**gcdH, glutaryl-CoA dehydrogenase (ETF), Bordetella pertussis**

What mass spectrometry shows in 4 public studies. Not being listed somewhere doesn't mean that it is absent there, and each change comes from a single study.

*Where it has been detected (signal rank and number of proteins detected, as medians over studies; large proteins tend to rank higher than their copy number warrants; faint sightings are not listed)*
  cultured cells | no. 370 of 1500 (4 studies, 190 to 780)

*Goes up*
  Bordetella pertussis Tohama I cultured in Steiner-Scholte medium; hfq deletion vs wild type, both in iron-depleted medium: 1.8× (n=4)

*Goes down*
  Bordetella pertussis Tohama I cultured in Steiner-Scholte medium; iron-depleted vs iron-replete medium, wild type: 3.1× (n=4)
  Bordetella pertussis Tohama I cultured in Steiner-Scholte medium; iron-depleted vs iron-replete medium, hfq mutant: 1.5× (n=4)